# Fjoh_1640 – cytochrome-c oxidase in Flavobacterium johnsoniae

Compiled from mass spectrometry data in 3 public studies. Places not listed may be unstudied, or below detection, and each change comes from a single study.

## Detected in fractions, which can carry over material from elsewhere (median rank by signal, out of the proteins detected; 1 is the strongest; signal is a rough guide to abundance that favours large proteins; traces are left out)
- cultured cells, membranes  rank 69 of 1700 (2 studies, 56 to 82)
- cultured cells, outer membrane  rank 93 of 1800 (1 study)
- cultured cells, culture medium  rank 350 of 1200 (1 study)
- cultured cells, soluble fraction  rank 540 of 2400 (1 study)